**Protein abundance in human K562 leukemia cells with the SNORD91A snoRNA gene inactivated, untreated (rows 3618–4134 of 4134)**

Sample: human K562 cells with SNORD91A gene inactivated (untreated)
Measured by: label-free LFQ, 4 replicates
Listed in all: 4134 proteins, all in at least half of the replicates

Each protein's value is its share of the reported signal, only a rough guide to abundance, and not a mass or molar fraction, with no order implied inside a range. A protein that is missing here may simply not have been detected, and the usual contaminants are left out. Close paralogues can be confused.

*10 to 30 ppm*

| symbol | name |
| --- | --- |
| ABCC4 | ATP-binding cassette sub-family C member 4 |
| ABHD11 | sn-1-specific diacylglycerol lipase ABHD11 |
| ABHD12 | Lysophosphatidylserine lipase ABHD12 |
| ACAD10 | Acyl-CoA dehydrogenase family member 10 |
| ACBD6 | Acyl-CoA-binding domain-containing protein 6 |
| AKAP17A | A-kinase anchor protein 17A |
| ALDH6A1 | Methylmalonate-semialdehyde/malonate-semialdehyde dehydrogenase [acylating], mitochondrial |
| AMDHD2 | N-acetylglucosamine-6-phosphate deacetylase |
| AMFR | E3 ubiquitin-protein ligase AMFR |
| ANAPC2 | Anaphase-promoting complex subunit 2 |
| ANKRD13A | Ankyrin repeat domain-containing protein 13A |
| ANKS1A | Ankyrin repeat and SAM domain-containing protein 1A |
| ANO6 | Anoctamin-6 |
| APOBR | Apolipoprotein B receptor |
| ARHGAP25 | Rho GTPase-activating protein 25 |
| ARHGAP35 | Rho GTPase-activating protein 35 |
| ARHGEF12 | Rho guanine nucleotide exchange factor 12 |
| ARMC8 | Armadillo repeat-containing protein 8 |
| ASMTL | Probable bifunctional dTTP/UTP pyrophosphatase/methyltransferase protein |
| ASPM | Abnormal spindle-like microcephaly-associated protein |
| ATAD1 | Outer mitochondrial transmembrane helix translocase |
| ATG2A | Autophagy-related protein 2 homolog A |
| ATP2C1 | Calcium-transporting ATPase type 2C member 1 |
| ATP5ME | ATP synthase F(0) complex subunit e, mitochondrial |
| ATP6AP2 | Renin receptor |
| ATP6V1G1/ATP6V1G2 | V-type proton ATPase subunit G 1 |
| ATP7A | Copper-transporting ATPase 1 |
| ATPAF1 | ATP synthase mitochondrial F1 complex assembly factor 1 |
| AZGP1 | Zinc-alpha-2-glycoprotein |
| B3GAT3 | Galactosylgalactosylxylosylprotein 3-beta-glucuronosyltransferase 3 |
| BAIAP2L1 | BAR/IMD domain-containing adapter protein 2-like 1 |
| BPTF | Nucleosome-remodeling factor subunit BPTF |
| C19orf47 | Uncharacterized protein C19orf47 |
| C2CD2L | Phospholipid transfer protein C2CD2L |
| CALCOCO2 | Calcium-binding and coiled-coil domain-containing protein 2 |
| CAND2 | Cullin-associated NEDD8-dissociated protein 2 |
| CARS |  |
| CASP9 | Caspase-9 |
| CBLL1 | E3 ubiquitin-protein ligase Hakai |
| CCDC63 | Coiled-coil domain-containing protein 63 |
| CCDC88A | Girdin |
| CCDC93 | Coiled-coil domain-containing protein 93 |
| CCNDBP1 | Cyclin-D1-binding protein 1 |
| CCNY | Cyclin-Y |
| CD58 | Lymphocyte function-associated antigen 3 |
| CDK13 | Cyclin-dependent kinase 13 |
| CDS2 | Phosphatidate cytidylyltransferase 2 |
| CFDP1 | Craniofacial development protein 1 |
| CHCHD4 | Mitochondrial intermembrane space import and assembly protein 40 |
| CHD7 | Chromodomain-helicase-DNA-binding protein 7 |
| CLASRP | CLK4-associating serine/arginine rich protein |
| CLCN3 | H(+)/Cl(-) exchange transporter 3 |
| CNST | Consortin |
| COG1 | Conserved oligomeric Golgi complex subunit 1 |
| COG4 | Conserved oligomeric Golgi complex subunit 4 |
| COG6 | Conserved oligomeric Golgi complex subunit 6 |
| COPS7A | COP9 signalosome complex subunit 7a |
| CORO1A | Coronin-1A |
| CORO2A | Coronin-2A |
| CRNKL1 | Crooked neck-like protein 1 |
| CTDP1 | RNA polymerase II subunit A C-terminal domain phosphatase |
| CUX1 | Homeobox protein cut-like 1 |
| CWC25 | Pre-mRNA-splicing factor CWC25 homolog |
| CYB5R4 | Cytochrome b5 reductase 4 |
| CYP51A1 | Lanosterol 14-alpha demethylase |
| DCAF11 | DDB1- and CUL4-associated factor 11 |
| DEGS1 | Sphingolipid delta(4)-desaturase DES1 |
| DHRS4 | Dehydrogenase/reductase SDR family member 4 |
| DHRS7 | Dehydrogenase/reductase SDR family member 7 |
| DIS3L | DIS3-like exonuclease 1 |
| DMD | Dystrophin |
| DMTN | Dematin |
| DNAJB12 | DnaJ homolog subfamily B member 12 |
| DNAJC13 | DnaJ homolog subfamily C member 13 |
| DNAJC16 | DnaJ homolog subfamily C member 16 |
| DOLPP1 | Dolichyldiphosphatase 1 |
| DPH6 | Diphthine--ammonia ligase |
| DUS1L | tRNA-dihydrouridine(16/17) synthase [NAD(P)(+)]-like |
| ECSIT | Evolutionarily conserved signaling intermediate in Toll pathway, mitochondrial |
| EEF1AKMT4/EEF1AKMT4-ECE2 | EEF1A lysine methyltransferase 4 |
| EGLN1/EGLN3 | Egl nine homolog 1 |
| ELP6 | Elongator complex protein 6 |
| EP300 | Histone acetyltransferase p300 |
| EP400 | E1A-binding protein p400 |
| ERGIC3 | Endoplasmic reticulum-Golgi intermediate compartment protein 3 |
| ESRRA | Steroid hormone receptor ERR1 |
| ESS2 | Splicing factor ESS-2 homolog |
| ETNK1 | Ethanolamine kinase 1 |
| EXOC3L2 | Exocyst complex component 3-like protein 2 |
| FAHD2B | Oxaloacetate tautomerase FAHD2B, mitochondrial |
| FAM118A | Protein FAM118A |
| FAM83D | Protein FAM83D |
| FAM91A1 | Protein FAM91A1 |
| FBRS | Probable fibrosin-1 |
| FBXL20 | F-box/LRR-repeat protein 20 |
| FCHO1 | F-BAR domain only protein 1 |
| FCHO2 | F-BAR domain only protein 2 |
| FCSK | L-fucose kinase |
| FLCN | Folliculin |
| FLYWCH2 | FLYWCH family member 2 |
| FMNL1 | Formin-like protein 1 |
| FMR1 | Fragile X messenger ribonucleoprotein 1 |
| FNBP4 | Formin-binding protein 4 |
| FRYL | Protein furry homolog-like |
| GATD1 | Glutamine amidotransferase-like class 1 domain-containing protein 1 |
| GBA1 | Lysosomal acid glucosylceramidase |
| GCFC2 | Intron Large complex component GCFC2 |
| GIGYF1 | GRB10-interacting GYF protein 1 |
| GINS2 | DNA replication complex GINS protein PSF2 |
| GK/GK3 | Glycerol kinase |
| GNA11 | Guanine nucleotide-binding protein subunit alpha-11 |
| GOLGA5 | Golgin subfamily A member 5 |
| GOPC | Golgi-associated PDZ and coiled-coil motif-containing protein |
| GRIPAP1 | GRIP1-associated protein 1 |
| GRK6 | G protein-coupled receptor kinase 6 |
| GSTCD | Glutathione S-transferase C-terminal domain-containing protein |
| GTF2H3 | General transcription factor IIH subunit 3 |
| GTPBP3 | 5-taurinomethyluridine-[tRNA] synthase subunit GTPB3, mitochondrial |
| GUF1 | Translation factor GUF1, mitochondrial |
| GUK1 | Guanylate kinase |
| HACL1 | 2-hydroxyacyl-CoA lyase 1 |
| HAGH | Hydroxyacylglutathione hydrolase, mitochondrial |
| HEATR6 | HEAT repeat-containing protein 6 |
| HECTD3 | E3 ubiquitin-protein ligase HECTD3 |
| HIGD2A | HIG1 domain family member 2A, mitochondrial |
| HMG20A | High mobility group protein 20A |
| HMGN4 | High mobility group nucleosome-binding domain-containing protein 4 |
| HYPK | Huntingtin-interacting protein K |
| ICMT | Protein-S-isoprenylcysteine O-methyltransferase |
| IFI35 | Interferon-induced 35 kDa protein |
| ILK | Scaffold protein ILK |
| ILVBL | 2-hydroxyacyl-CoA lyase 2 |
| INTS12 | Integrator complex subunit 12 |
| INTS6 | Integrator complex subunit 6 |
| ITPR3 | Inositol 1,4,5-trisphosphate-gated calcium channel ITPR3 |
| JCHAIN | Immunoglobulin J chain |
| JUP | Junction plakoglobin |
| KATNB1 | Katanin p80 WD40 repeat-containing subunit B1 |
| KDM1B | Lysine-specific histone demethylase 2 |
| KDM3A | Lysine-specific demethylase 3A |
| KDM5B | Lysine-specific demethylase 5B |
| KIAA0513 | Uncharacterized protein KIAA0513 |
| KIAA2013 | Uncharacterized protein KIAA2013 |
| KIF1B | Kinesin-like protein KIF1B |
| KIF5A | Kinesin heavy chain isoform 5A |
| KLC4 | Kinesin light chain 4 |
| KLHDC4 | Kelch domain-containing protein 4 |
| KMT2A | Histone-lysine N-methyltransferase 2A |
| KMT2D | Histone-lysine N-methyltransferase 2D |
| KTI12 | Protein KTI12 homolog |
| LCMT1 | Leucine carboxyl methyltransferase 1 |
| LRCH4 | Leucine-rich repeat and calponin homology domain-containing protein 4 |
| LRSAM1 | E3 ubiquitin-protein ligase LRSAM1 |
| LUZP1 | Leucine zipper protein 1 |
| MAN1B1 | Endoplasmic reticulum mannosyl-oligosaccharide 1,2-alpha-mannosidase |
| MARF1 | Meiosis regulator and mRNA stability factor 1 |
| MARK3 | MAP/microtubule affinity-regulating kinase 3 |
| MAZ | Myc-associated zinc finger protein |
| MCAT | Malonyl-CoA-acyl carrier protein transacylase, mitochondrial |
| MED12 | Mediator of RNA polymerase II transcription subunit 12 |
| MED15 | Mediator of RNA polymerase II transcription subunit 15 |
| MED19 | Mediator of RNA polymerase II transcription subunit 19 |
| MEN1 | Menin |
| METTL1 | tRNA (guanine-N(7)-)-methyltransferase |
| MICAL2 | [F-actin]-monooxygenase MICAL2 |
| MICU1 | Calcium uptake protein 1, mitochondrial |
| MIDEAS | Mitotic deacetylase-associated SANT domain protein |
| MLST8 | Target of rapamycin complex subunit LST8 |
| MMGT1 | ER membrane protein complex subunit 5 |
| MOCS2 | Molybdopterin synthase catalytic subunit |
| MORF4L1 | Mortality factor 4-like protein 1 |
| MPHOSPH8 | M-phase phosphoprotein 8 |
| MRPL20 | Large ribosomal subunit protein bL20m |
| MRPL30 | Large ribosomal subunit protein uL30m |
| MRPL34 | Large ribosomal subunit protein bL34m |
| MTFR1L | Mitochondrial fission regulator 1-like |
| MTMR14 | Phosphatidylinositol-3,5-bisphosphate 3-phosphatase MTMR14 |
| MVB12A | Multivesicular body subunit 12A |
| MYD88 | Myeloid differentiation primary response protein MyD88 |
| NCK2 | Cytoplasmic protein NCK2 |
| NECAP1 | Adaptin ear-binding coat-associated protein 1 |
| NEPRO | Nucleolus and neural progenitor protein |
| NF1 | Neurofibromin |
| NFATC2 | Nuclear factor of activated T-cells, cytoplasmic 2 |
| NFATC3 | Nuclear factor of activated T-cells, cytoplasmic 3 |
| NFKB2 | Nuclear factor NF-kappa-B p100 subunit |
| NHERF2 | Na(+)/H(+) exchange regulatory cofactor NHE-RF2 |
| NISCH | Nischarin |
| NME3 | Nucleoside diphosphate kinase 3 |
| NOM1 | Nucleolar MIF4G domain-containing protein 1 |
| NOP9 | Nucleolar protein 9 |
| NSD3 | Histone-lysine N-methyltransferase NSD3 |
| NSMCE1 | Non-structural maintenance of chromosomes element 1 homolog |
| NSMCE4A | Non-structural maintenance of chromosomes element 4 homolog A |
| NTHL1 | Endonuclease III-like protein 1 |
| NUDT12 | NAD-capped RNA hydrolase NUDT12 |
| ODR4 | Protein odr-4 homolog |
| OIP5 | Protein Mis18-beta |
| OSBPL2 | Oxysterol-binding protein-related protein 2 |
| PHF14 | PHD finger protein 14 |
| PHF19 | PHD finger protein 19 |
| PI4KB | Phosphatidylinositol 4-kinase beta |
| PIGG | GPI ethanolamine phosphate transferase 2, catalytic subunit |
| PIGU | GPI-anchor transamidase component PIGU |
| PIK3R2 | Phosphatidylinositol 3-kinase regulatory subunit beta |
| PIP4K2B | Phosphatidylinositol 5-phosphate 4-kinase type-2 beta |
| PLSCR1 | Phospholipid scramblase 1 |
| PMS2 | Mismatch repair endonuclease PMS2 |
| POLG2 | DNA polymerase subunit gamma-2 |
| POLR3D | DNA-directed RNA polymerase III subunit RPC4 |
| POP4 | Ribonuclease P protein subunit p29 |
| PPP4R2 | Serine/threonine-protein phosphatase 4 regulatory subunit 2 |
| PPT2 | Lysosomal thioesterase PPT2 |
| PRKCD | Protein kinase C delta type |
| PRPF39 | Pre-mRNA-processing factor 39 |
| PSTPIP2 | Proline-serine-threonine phosphatase-interacting protein 2 |
| PTBP2 | Polypyrimidine tract-binding protein 2 |
| PTPN12 | Tyrosine-protein phosphatase non-receptor type 12 |
| PTPN7 | Tyrosine-protein phosphatase non-receptor type 7 |
| QSOX2 | Sulfhydryl oxidase 2 |
| RAB8B | Ras-related protein Rab-8B |
| RAB9A | Ras-related protein Rab-9A |
| RABEPK | Rab9 effector protein with kelch motifs |
| RAD9A | Cell cycle checkpoint control protein RAD9A |
| RAF1 | RAF proto-oncogene serine/threonine-protein kinase |
| RANBP10 | Ran-binding protein 10 |
| RANBP6 | Ran-binding protein 6 |
| RAP1GAP | Rap1 GTPase-activating protein 1 |
| RBM45 | RNA-binding protein 45 |
| RC3H1 | Roquin-1 |
| RCCD1 | RCC1 domain-containing protein 1 |
| RFK | Riboflavin kinase |
| RILP | Rab-interacting lysosomal protein |
| RMC1 | Regulator of MON1-CCZ1 complex |
| RTF2 | Replication termination factor 2 |
| SDE2 | Splicing regulator SDE2 |
| SEC24D | Protein transport protein Sec24D |
| SEL1L | Protein sel-1 homolog 1 |
| SENP1 | Sentrin-specific protease 1 |
| SETD3 | Actin-histidine N-methyltransferase |
| SF3B5 | Splicing factor 3B subunit 5 |
| SH3BGRL2 | SH3 domain-binding glutamic acid-rich-like protein 2 |
| SHMT1 | Serine hydroxymethyltransferase, cytosolic |
| SHOC2 | Leucine-rich repeat protein SHOC-2 |
| SLC12A4 | Solute carrier family 12 member 4 |
| SLC25A10 | Mitochondrial dicarboxylate carrier |
| SLC25A32 | Solute carrier family 25 member 32 |
| SLC5A6 | Sodium-dependent multivitamin transporter |
| SLX9 | Ribosome biogenesis protein SLX9 homolog |
| SMARCD1 | SWI/SNF-related matrix-associated actin-dependent regulator of chromatin subfamily D member 1 |
| SMG7 | Nonsense-mediated mRNA decay factor SMG7 |
| SMG8 | Nonsense-mediated mRNA decay factor SMG8 |
| SMIM1 | Small integral membrane protein 1 |
| SNX15 | Sorting nexin-15 |
| SORBS1 | Sorbin and SH3 domain-containing protein 1 |
| SPATS2 | Spermatogenesis-associated serine-rich protein 2 |
| SPG7 | Mitochondrial inner membrane m-AAA protease component paraplegin |
| SPTAN1 | Spectrin alpha chain, non-erythrocytic 1 |
| SRBD1 | S1 RNA-binding domain-containing protein 1 |
| SRR | Serine racemase |
| SS18 | Protein SSXT |
| STAT6 | Signal transducer and activator of transcription 6 |
| STING1 | Stimulator of interferon genes protein |
| STK11 | Serine/threonine-protein kinase STK11 |
| STX12 | Syntaxin-12 |
| SYF2 | Pre-mRNA-splicing factor SYF2 |
| SYVN1 | E3 ubiquitin-protein ligase synoviolin |
| TAF6L | TAF6-like RNA polymerase II p300/CBP-associated factor-associated factor 65 kDa subunit 6L |
| TAF8 | Transcription initiation factor TFIID subunit 8 |
| TAF9/TAF9B | Transcription initiation factor TFIID subunit 9 |
| TANGO2 | Transport and Golgi organization protein 2 homolog |
| TAOK2 | Serine/threonine-protein kinase TAO2 |
| TEFM | Transcription elongation factor, mitochondrial |
| THNSL1 | Threonine synthase-like 1 |
| TIMM29 | Mitochondrial import inner membrane translocase subunit Tim29 |
| TMEM164 | Transmembrane protein 164 |
| TMF1 | TATA element modulatory factor |
| TMOD1 | Tropomodulin-1 |
| TNFAIP8 | Tumor necrosis factor alpha-induced protein 8 |
| TONSL | Tonsoku-like protein |
| TOPBP1 | DNA topoisomerase 2-binding protein 1 |
| TOR4A | Torsin-4A |
| TPM4 | Tropomyosin alpha-4 chain |
| TRABD | TraB domain-containing protein |
| TRAPPC13 | Trafficking protein particle complex subunit 13 |
| TRAPPC6B | Trafficking protein particle complex subunit 6B |
| TRIM24 | Transcription intermediary factor 1-alpha |
| TRIM38 | E3 ubiquitin-protein ligase TRIM38 |
| TRIM59 | Tripartite motif-containing protein 59 |
| TRMT11 | tRNA (guanine(10)-N(2))-methyltransferase TRMT11 |
| TTI2 | TELO2-interacting protein 2 |
| UBAC2 | Ubiquitin-associated domain-containing protein 2 |
| UBE2T | Ubiquitin-conjugating enzyme E2 T |
| UBN2 | Ubinuclein-2 |
| UBR7 | Putative E3 ubiquitin-protein ligase UBR7 |
| USP22/USP27X | Ubiquitin carboxyl-terminal hydrolase 22 |
| VARS2 | Valine--tRNA ligase, mitochondrial |
| VPS13C | Intermembrane lipid transfer protein VPS13C |
| VPS26C | Vacuolar protein sorting-associated protein 26C |
| VPS28 | Vacuolar protein sorting-associated protein 28 homolog |
| VPS41 | Vacuolar protein sorting-associated protein 41 homolog |
| VPS50 | Syndetin |
| VWA8 | von Willebrand factor A domain-containing protein 8 |
| WASH6P/WASH3P/WASH2P/… | WAS protein family homolog 6 |
| WEE1 | Wee1-like protein kinase |
| XPNPEP3 | Xaa-Pro aminopeptidase 3 |
| XXYLT1 | Xyloside xylosyltransferase 1 |
| YIF1A | Protein YIF1A |
| ZCCHC3 | Zinc finger CCHC domain-containing protein 3 |
| ZHX1 | Zinc fingers and homeoboxes protein 1 |
| ZNF22 | Zinc finger protein 22 |
| ZNF428 | Zinc finger protein 428 |
| ZNF672 | Zinc finger protein 672 |
| ZNF687 | Zinc finger protein 687 |
| ZNF800 | Zinc finger protein 800 |
| ZNG1F/ZNG1C/ZNG1E/… | Zinc-regulated GTPase metalloprotein activator 1F |

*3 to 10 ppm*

| gene name | protein |
| --- | --- |
| ALDH1L2 | Mitochondrial 10-formyltetrahydrofolate dehydrogenase |
| AMPD3 | AMP deaminase 3 |
| ANKRD52 | Serine/threonine-protein phosphatase 6 regulatory ankyrin repeat subunit C |
| APOL2 | Apolipoprotein L2 |
| ARAP3 | Arf-GAP with Rho-GAP domain, ANK repeat and PH domain-containing protein 3 |
| ARFGAP3 | ADP-ribosylation factor GTPase-activating protein 3 |
| ARG2 | Arginase-2, mitochondrial |
| ARHGAP17 | Rho GTPase-activating protein 17 |
| ASAP1 | Arf-GAP with SH3 domain, ANK repeat and PH domain-containing protein 1 |
| ATF6B | Cyclic AMP-dependent transcription factor ATF-6 beta |
| ATG9A | Autophagy-related protein 9A |
| ATP11B | Phospholipid-transporting ATPase IF |
| ATP5MC1/ATP5MC2/ATP5MC3 | ATP synthase F(0) complex subunit C1, mitochondrial |
| ATPAF2 | ATP synthase mitochondrial F1 complex assembly factor 2 |
| B2M | Beta-2-microglobulin |
| BACH1 | Transcription regulator protein BACH1 |
| BRPF1 | Peregrin |
| CABIN1 | Calcineurin-binding protein cabin-1 |
| CALCOCO1 | Calcium-binding and coiled-coil domain-containing protein 1 |
| CC2D1B | Coiled-coil and C2 domain-containing protein 1B |
| CD44 | CD44 antigen |
| CDC25C | M-phase inducer phosphatase 3 |
| CDK4 | Cyclin-dependent kinase 4 |
| CDK5RAP1 | Mitochondrial tRNA methylthiotransferase CDK5RAP1 |
| CDYL | Chromodomain Y-like protein |
| CHD2 | Chromodomain-helicase-DNA-binding protein 2 |
| CHMP1B | Charged multivesicular body protein 1b |
| CHMP7 | Charged multivesicular body protein 7 |
| CIP2A | Protein CIP2A |
| CNNM3 | Metal transporter CNNM3 |
| COG3 | Conserved oligomeric Golgi complex subunit 3 |
| COMMD9 | COMM domain-containing protein 9 |
| COMTD1 | Catechol O-methyltransferase domain-containing protein 1 |
| COQ8B | Atypical kinase COQ8B, mitochondrial |
| COQ9 | Ubiquinone biosynthesis protein COQ9, mitochondrial |
| CRADD | Death domain-containing protein CRADD |
| D2HGDH | D-2-hydroxyglutarate dehydrogenase, mitochondrial |
| DAB2 | Disabled homolog 2 |
| DHRS1 | Dehydrogenase/reductase SDR family member 1 |
| DHRS2 | Dehydrogenase/reductase SDR family member 2, mitochondrial |
| DHRS7B | Dehydrogenase/reductase SDR family member 7B |
| DHTKD1 | 2-oxoadipate dehydrogenase complex component E1 |
| DNAJC3 | DnaJ homolog subfamily C member 3 |
| DOK2 | Docking protein 2 |
| DONSON | Protein downstream neighbor of Son |
| DPAGT1 | UDP-N-acetylglucosamine--dolichyl-phosphate N-acetylglucosaminephosphotransferase |
| DROSHA | Ribonuclease 3 |
| DSG2 | Desmoglein-2 |
| DUSP9 | Dual specificity protein phosphatase 9 |
| ECM1 | Extracellular matrix protein 1 |
| EDARADD | Ectodysplasin-A receptor-associated adapter protein |
| EIF4G3 | Eukaryotic translation initiation factor 4 gamma 3 |
| ENSA | Alpha-endosulfine |
| ERCC4 | DNA repair endonuclease XPF |
| FAHD1 | Oxaloacetate tautomerase FAHD1, mitochondrial |
| FAM210A | Protein FAM210A |
| FAM210B | Protein FAM210B, mitochondrial |
| FIS1 | Mitochondrial fission 1 protein |
| FN1 | Fibronectin |
| FNDC3A | Fibronectin type-III domain-containing protein 3A |
| FUCA1 | Tissue alpha-L-fucosidase |
| GALNT1 | Polypeptide N-acetylgalactosaminyltransferase 1 |
| GFI1B | Zinc finger protein Gfi-1b |
| GOSR1 | Golgi SNAP receptor complex member 1 |
| GPN3 | GPN-loop GTPase 3 |
| HARS2 | Histidine--tRNA ligase, mitochondrial |
| HAUS8 | HAUS augmin-like complex subunit 8 |
| HEATR5A | HEAT repeat-containing protein 5A |
| HSF1 | Heat shock factor protein 1 |
| HYCC1 | Hyccin |
| IFRD2 | Interferon-related developmental regulator 2 |
| INF2 | Inverted formin-2 |
| INPP4A | Inositol polyphosphate-4-phosphatase type I A |
| INPP5B | Type II inositol 1,4,5-trisphosphate 5-phosphatase |
| IP6K1 | Inositol hexakisphosphate kinase 1 |
| IPO13 | Importin-13 |
| IQGAP3 | Ras GTPase-activating-like protein IQGAP3 |
| ITGA2B | Integrin alpha-IIb |
| ITGAV | Integrin alpha-V |
| JPT2 | Jupiter microtubule associated homolog 2 |
| KDM5C | Lysine-specific demethylase 5C |
| KHNYN | Protein KHNYN |
| KIF13B | Kinesin-like protein KIF13B |
| KLHL11 | Kelch-like protein 11 |
| KYAT1 | Kynurenine--oxoglutarate transaminase 1 |
| LCMT2 | tRNA wybutosine-synthesizing protein 4 |
| LRCH3 | DISP complex protein LRCH3 |
| LRRC8A | Volume-regulated anion channel subunit LRRC8A |
| MADD | MAP kinase-activating death domain protein |
| MAGEA9 | Melanoma-associated antigen 9 |
| MAP2K4 | Dual specificity mitogen-activated protein kinase kinase 4 |
| MARS2 | Methionine--tRNA ligase, mitochondrial |
| MAU2 | MAU2 chromatid cohesion factor homolog |
| MBD4 | Methyl-CpG-binding domain protein 4 |
| MBOAT2 | Membrane-bound glycerophospholipid O-acyltransferase 2 |
| MFN1 | Mitofusin-1 |
| MFSD10 | Major facilitator superfamily domain-containing protein 10 |
| MIER1 | Mesoderm induction early response protein 1 |
| MLF2 | Myeloid leukemia factor 2 |
| MORF4L2 | Mortality factor 4-like protein 2 |
| MRPL55 | Large ribosomal subunit protein mL55 |
| MRRF | Ribosome-recycling factor, mitochondrial |
| MTFP1 | Mitochondrial fission process protein 1 |
| MTMR6 | Phosphatidylinositol-3,5-bisphosphate 3-phosphatase MTMR6 |
| MTSS2 | Protein MTSS 2 |
| MYO19 | Unconventional myosin-XIX |
| N4BP1 | NEDD4-binding protein 1 |
| NAB2 | NGFI-A-binding protein 2 |
| NAGLU | Alpha-N-acetylglucosaminidase |
| NAT14 | Probable N-acetyltransferase 14 |
| NCOR2 | Nuclear receptor corepressor 2 |
| NDE1 | Nuclear distribution protein nudE homolog 1 |
| NDUFA6 | NADH dehydrogenase [ubiquinone] 1 alpha subcomplex subunit 6 |
| NEU3 | Sialidase-3 |
| NR3C1 | Glucocorticoid receptor |
| OBSL1 | Obscurin-like protein 1 |
| OTUD4 | OTU domain-containing protein 4 |
| P4HA2 | Prolyl 4-hydroxylase subunit alpha-2 |
| PAN2 | PAN2-PAN3 deadenylation complex catalytic subunit PAN2 |
| PARP2 | Poly [ADP-ribose] polymerase 2 |
| PAXIP1 | PAX-interacting protein 1 |
| PAXX | Protein PAXX |
| PCCA | Propionyl-CoA carboxylase alpha chain, mitochondrial |
| PCTP | Phosphatidylcholine transfer protein |
| PFKFB4 | 6-phosphofructo-2-kinase/fructose-2,6-bisphosphatase 4 |
| PHLDB1 | Pleckstrin homology-like domain family B member 1 |
| PIK3CG | Phosphatidylinositol 4,5-bisphosphate 3-kinase catalytic subunit gamma isoform |
| PIP4P2 | Type 2 phosphatidylinositol 4,5-bisphosphate 4-phosphatase |
| POGLUT3 | Protein O-glucosyltransferase 3 |
| PPP6R2 | Serine/threonine-protein phosphatase 6 regulatory subunit 2 |
| PRKCA | Protein kinase C alpha type |
| PRKCQ | Protein kinase C theta type |
| PROS1 | Vitamin K-dependent protein S |
| PSEN2 | Presenilin-2 |
| PTPMT1 | Phosphatidylglycerophosphatase and protein-tyrosine phosphatase 1 |
| PTPN2 | Tyrosine-protein phosphatase non-receptor type 2 |
| PUS7L | Pseudouridylate synthase PUS7L |
| PXK | PX domain-containing protein kinase-like protein |
| RAB23 | Ras-related protein Rab-23 |
| RAMACL/RAMAC | RNA guanine-N7 methyltransferase-activating subunit-like protein |
| RAPGEF6 | Rap guanine nucleotide exchange factor 6 |
| RBM4B | RNA-binding protein 4B |
| RENBP | N-acylglucosamine 2-epimerase |
| RNASEL | 2-5A-dependent ribonuclease |
| RNF25 | E3 ubiquitin-protein ligase RNF25 |
| RNPC3 | RNA-binding region-containing protein 3 |
| RPAP2 | Putative RNA polymerase II subunit B1 CTD phosphatase RPAP2 |
| RPL36AL | Ribosomal protein eL42-like |
| RPP14 | Ribonuclease P protein subunit p14 |
| RPP40 | Ribonuclease P protein subunit p40 |
| RRM2B | Ribonucleoside-diphosphate reductase subunit M2 B |
| S100P | Protein S100-P |
| SAMD1 | Sterile alpha motif domain-containing protein 1 |
| SAMD4B | Protein Smaug homolog 2 |
| SCLY | Selenocysteine lyase |
| SDR39U1 | Epimerase family protein SDR39U1 |
| SEC11C | Signal peptidase complex catalytic subunit SEC11C |
| SELENOO | Protein adenylyltransferase SelO, mitochondrial |
| SENP8 | Sentrin-specific protease 8 |
| SEPHS2 | Selenide, water dikinase 2 |
| SLC18B1 | MFS-type transporter SLC18B1 |
| SLC25A25 | Mitochondrial adenyl nucleotide antiporter SLC25A25 |
| SLC30A1 | Proton-coupled zinc antiporter SLC30A1 |
| SLC30A6 | Zinc transporter 6 |
| SMC5 | Structural maintenance of chromosomes protein 5 |
| SNF8 | Vacuolar-sorting protein SNF8 |
| SNUPN | Snurportin-1 |
| SRA1 | Steroid receptor RNA activator 1 |
| SSX2 | Protein SSX2 |
| ST3GAL2 | CMP-N-acetylneuraminate-beta-galactosamide-alpha-2,3-sialyltransferase 2 |
| STK3 | Serine/threonine-protein kinase 3 |
| STX6 | Syntaxin-6 |
| TAF2 | Transcription initiation factor TFIID subunit 2 |
| TAF5 | Transcription initiation factor TFIID subunit 5 |
| TDRKH | Tudor and KH domain-containing protein |
| THAP11 | THAP domain-containing protein 11 |
| TIMELESS | Protein timeless homolog |
| TIMM22 | Mitochondrial import inner membrane translocase subunit Tim22 |
| TMEM65 | Transmembrane protein 65 |
| TOR2A | Torsin-2A |
| TRIM65 | E3 ubiquitin-protein ligase TRIM65 |
| TRNAU1AP | tRNA selenocysteine 1-associated protein 1 |
| TROAP | Tastin |
| TTC38 | Tetratricopeptide repeat protein 38 |
| TUT4 | Terminal uridylyltransferase 4 |
| UBE2B | Ubiquitin-conjugating enzyme E2 B |
| UBL5 | Ubiquitin-like protein 5 |
| USP25 | Ubiquitin carboxyl-terminal hydrolase 25 |
| VAV1 | Proto-oncogene vav |
| WDR45 | WD repeat domain phosphoinositide-interacting protein 4 |
| ZBTB21 | Zinc finger and BTB domain-containing protein 21 |
| ZFP36L2 | mRNA decay activator protein ZFP36L2 |
| ZKSCAN8 | Zinc finger protein with KRAB and SCAN domains 8 |
| ZNF592 | Zinc finger protein 592 |
| ZNF593 | Zinc finger protein 593 |
| ZYG11B | Protein zyg-11 homolog B |

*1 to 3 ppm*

| gene | protein |
| --- | --- |
| BAG1 | BAG family molecular chaperone regulator 1 |
| ITGB5 | Integrin beta-5 |
| LPIN1 | Phosphatidate phosphatase LPIN1 |
| SH3BGR | SH3 domain-binding glutamic acid-rich protein |
| WDTC1 | WD and tetratricopeptide repeats protein 1 |